Title: Heat shock protein 42 (HSP42), Saccharomyces cerevisiae

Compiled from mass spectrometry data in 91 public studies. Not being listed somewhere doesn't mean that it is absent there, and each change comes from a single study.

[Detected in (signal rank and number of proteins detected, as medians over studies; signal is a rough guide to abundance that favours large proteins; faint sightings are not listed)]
  meiotic cells: rank 420 of 2600 (1 study)
  colonies: rank 440 of 2500 (1 study)
  cultured cells: rank 800 of 3000 (74 studies, middle half 530 to 1300)
  yeast bread (Triticum aestivum with Saccharomyces cerevisiae): rank 690 of 1400 (1 study)

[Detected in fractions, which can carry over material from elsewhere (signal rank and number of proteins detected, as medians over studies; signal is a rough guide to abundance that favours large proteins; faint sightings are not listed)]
  cultured cells, chromatin: rank 600 of 4300 (2 studies, 580 to 620)
  cultured cells, carbonate-washed membranes: rank 600 of 2900 (1 study)
  cultured cells, mitochondria: rank 750 of 3000 (1 study)
  cultured cells, crude membranes: rank 970 of 3500 (1 study)
  cultured cells, nucleus: rank 1000 of 3400 (1 study)

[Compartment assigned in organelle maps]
  cytosol: yeast cells

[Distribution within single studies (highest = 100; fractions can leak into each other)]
  fractions of cultured cells: 100 kDa filter retentate 100, 50 kDa filter retentate 34, 30 kDa filter retentate 15

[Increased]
  wild-type Saccharomyces cerevisiae cells grown in SCD medium; tunicamycin (4 h) vs untreated: 19-fold (n=4)
  wild-type Saccharomyces cerevisiae cells grown in SCD medium; tunicamycin (2 h) vs untreated: 3.5-fold (n=4)
  wild-type Saccharomyces cerevisiae cells grown in SCD medium; rpn4 deletion vs wild type, both untreated: 8.3-fold (n=4)
  wild-type Saccharomyces cerevisiae cells grown in SCD medium; tunicamycin (4 h) vs untreated, in rpn4 deletion cells: 2.1-fold (n=4)
  Saccharomyces cerevisiae cultures (total lysate); 37 °C for 30 min vs 25 °C: 4.3-fold (n=3)
  Saccharomyces cerevisiae cultures (total lysate); 42 °C for 30 min vs 25 °C: 4.5-fold (n=3)
  soluble fraction of Saccharomyces cerevisiae cultures; 37 °C for 30 min vs 25 °C: 4.1-fold (n=6)
  soluble fraction of Saccharomyces cerevisiae cultures; 42 °C for 30 min vs 25 °C: 2.4-fold (n=6); this study has 4 more such comparisons
  Saccharomyces cerevisiae chemostat cultures at dilution rate 0.2 per hour; nitrogen limitation (C/N 50) vs carbon limitation: 2.6-fold (n=2)
  Saccharomyces cerevisiae chemostat cultures at dilution rate 0.2 per hour; nitrogen limitation (C/N 115) vs carbon limitation: 3.2-fold (n=2)
  Saccharomyces cerevisiae cells in culture, treated with bortezomib; heat stress 37 °C for 30 min vs 25 °C, both with bortezomib: 5.5-fold (n=3)
  Saccharomyces cerevisiae cells in culture, treated with bortezomib; heat stress 42 °C for 30 min vs 25 °C, both with bortezomib: 3.4-fold (n=3)
  Saccharomyces cerevisiae cells grown in synthetic complete glucose medium; ups1Δ vs wild type: 3.3-fold (n=4)
  Saccharomyces cerevisiae cells; 42 °C for 60 min vs 25 °C, wild type: 17-fold (n=3)
  Saccharomyces cerevisiae cells; 37 °C for 60 min vs 25 °C, wild type: 18-fold (n=2)
  Saccharomyces cerevisiae cells; 37 °C for 60 min vs 25 °C, Hsf1-depleted Msn2/4-deleted cells: 9.6-fold (n=3)
  Saccharomyces cerevisiae anchor-away strain cells; 42 °C for 30 min vs 25 °C, control strain: 35-fold (n=3)
  Saccharomyces cerevisiae anchor-away strain cells; 42 °C for 30 min vs 25 °C, Hsf1-depleted Msn2/4-deleted cells: 5.6-fold (n=3)
  diploid SK1 budding yeast cells; 5 h vs 0 h in sporulation medium: 1.7-fold (n=3)
  diploid SK1 budding yeast cells; 10 h vs 0 h in sporulation medium: 1.9-fold (n=3)
  exponentially growing Saccharomyces cerevisiae W303 cells in YEPD medium at 25 °C; ubc4 deletion vs wild type: 1.4-fold (n=3)
  Saccharomyces cerevisiae BY4741 cells grown in YPD; 41°C for 4 h vs 25°C, in wild-type: 8.4-fold (n=3)
  formaldehyde cross-linked total lysate (low-speed clarified) of Saccharomyces cerevisiae cells expressing Myc-tagged Tpk3; heat stress (39 C) vs unstressed: 21-fold (n=3)
  high-speed sedimentation fractions of cross-linked lysate of Saccharomyces cerevisiae cells expressing Myc-tagged Tpk3; heat stress (39 C) vs unstressed, supernatant fraction: 4.2-fold (n=3)
  Saccharomyces cerevisiae BY4741 cells; 2 h glycerol at 37°C vs glucose, wild type: 2.8-fold (n=4)
  whole-cell homogenate of Saccharomyces cerevisiae (strain SSY122) cells grown in SCD medium; 8 mM DTT (2 h) vs untreated: 8.8-fold (n=3)
  whole-cell homogenate of Saccharomyces cerevisiae (strain SSY122) cells grown in SCD medium; 2 ug/ml tunicamycin (3 h) vs untreated: 11-fold (n=3)
  Saccharomyces cerevisiae cells; ethanol vs glucose as carbon source, wild type: 4.8-fold (n=4)
  haploid Saccharomyces cerevisiae cells grown in SCD medium; prior heat shock vs no heat shock, 1 h glucose starvation: 5.3-fold (n=4)
  haploid Saccharomyces cerevisiae cells grown in SCD medium; prior heat shock vs no heat shock, 20 h glucose starvation: 4.2-fold (n=4)
  haploid Saccharomyces cerevisiae cells grown in SCD medium; prior heat shock vs no heat shock, 1 h glucose starvation with antimycin A: 6.9-fold (n=4)
  haploid Saccharomyces cerevisiae cells grown in SCD medium; prior heat shock vs no heat shock, 20 h glucose starvation with antimycin A: 6.8-fold (n=4)
  mitochondria isolated from Saccharomyces cerevisiae YPH499 cells; Sam37 S194E,S199E,T201E phosphomimetic mutant vs wild type, both at 37 °C: 1.7-fold (n=4)

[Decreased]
  Saccharomyces cerevisiae P1 strain colonies grown 4 days on GMA medium; psr1 psr2 double deletion vs wild type: 1.6-fold (n=3)
  Saccharomyces cerevisiae cells; Hsf1 depletion with Msn2/Msn4 deletion vs wild type, at 25 °C: 8.9-fold (n=3)
  Saccharomyces cerevisiae cells; Hsf1 depletion with Msn2/Msn4 deletion vs wild type, at 37 °C for 60 min: 19-fold (n=3)
  Saccharomyces cerevisiae cells; Hsf1 depletion with Msn2/Msn4 deletion vs wild type, at 42 °C for 60 min: 150-fold (n=3)
  Saccharomyces cerevisiae anchor-away strain cells; Hsf1 depletion with Msn2/Msn4 deletion vs control strain, at 37 °C for 30 min: 15-fold (n=3)
  Saccharomyces cerevisiae anchor-away strain cells; Hsf1 depletion with Msn2/Msn4 deletion vs control strain, at 42 °C for 30 min: 22-fold (n=3)
  Saccharomyces cerevisiae cells; 2 h recovery vs YPE growth, wild type: 2.1-fold (n=3)
  Saccharomyces cerevisiae W303-derived yeast cells; atg13 deletion vs wild type, both under nitrogen starvation: 1.8-fold (n=3)
  Saccharomyces cerevisiae W303-derived yeast cells; atg13 pho81 double deletion vs wild type, both under nitrogen starvation: 2-fold (n=3)
  clarified lysate of Saccharomyces cerevisiae BY4742 cells from log-phase culture; desiccated and rehydrated soluble fraction vs total lysate: 2.3-fold (n=3)
  whole-cell lysates of W303 yeast expressing V5-Pdr3; Su9 presequence-Mge1 vs native Mge1, both under PSD1 overexpression stress: 1.6-fold (n=3)
  whole cells of Saccharomyces cerevisiae strain BY4741; oleate vs glucose as carbon source: 1.8-fold (n=4)
  haploid Saccharomyces cerevisiae cells grown in SCD medium; glucose starvation in SC medium for 1 h vs exponential growth in glucose medium: 1.7-fold (n=4)

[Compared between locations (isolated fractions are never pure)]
  Saccharomyces cerevisiae cells expressing Elo3 bait grown in SCD complete medium; Elo3-isolated ER membranes vs whole cell lysate: 1.5-fold lower (n=3)

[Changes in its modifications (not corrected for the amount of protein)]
  S182 phosphorylation (Q12329): Saccharomyces cerevisiae cells grown in synthetic dextrose complete medium; rapamycin for 1 h vs untreated, in npr1 deletion cells: 2.5-fold higher (n=3)
  S182 phosphorylation (Q12329): Saccharomyces cerevisiae cells grown in SD medium; 8 days of starvation vs exponential growth, both untreated: quantified only in day 8 untreated (n=3)
  S182 phosphorylation (Q12329): Saccharomyces cerevisiae wild-type cells grown in synthetic dextrose complete medium; nitrogen starvation vs exponential growth, wild type: 1.6-fold higher (n=6)
  S204 phosphorylation (Q12329): Saccharomyces cerevisiae cells grown in SD medium; 8 days of starvation vs exponential growth, both untreated: quantified only in day 8 untreated (n=3)
  S205 phosphorylation (Q12329): Saccharomyces cerevisiae cells grown in SD medium; 8 days of starvation vs exponential growth, both untreated: quantified only in day 8 untreated (n=3)
  S213 phosphorylation (Q12329): Saccharomyces cerevisiae cells grown in SD medium; 8 days of starvation vs exponential growth, both untreated: 27-fold higher (n=3)
  S214 phosphorylation (Q12329): Saccharomyces cerevisiae cells grown in SD medium; 8 days of starvation vs exponential growth, both untreated: 34-fold higher (n=3)
  S214 phosphorylation (Q12329): Saccharomyces cerevisiae cells grown in SD medium; heat shock vs exponential growth, both untreated: quantified only in exponential untreated (n=3)
  S214 phosphorylation (Q12329): Saccharomyces cerevisiae BY4741 cells; starvation vs exponential growth: 12-fold higher (n=2)
  S215 phosphorylation (Q12329): Saccharomyces cerevisiae BY4741 cells; starvation vs exponential growth: 12-fold higher (n=2)
  S223 phosphorylation (Q12329): Saccharomyces cerevisiae cells grown in synthetic dextrose complete medium; rapamycin for 1 h vs untreated, in npr1 deletion cells: 1.7-fold higher (n=3)
  S223 phosphorylation (Q12329): Saccharomyces cerevisiae cells grown in SD medium; 8 days of starvation vs exponential growth, both untreated: quantified only in day 8 untreated (n=3)
  S223 phosphorylation (Q12329): Saccharomyces cerevisiae BY4741 cells; starvation vs exponential growth: 88-fold higher (n=2)
  T344 phosphorylation (Q12329): Saccharomyces cerevisiae wild-type cells grown in synthetic dextrose complete medium; nitrogen starvation vs exponential growth, wild type: 1.8-fold lower (n=6)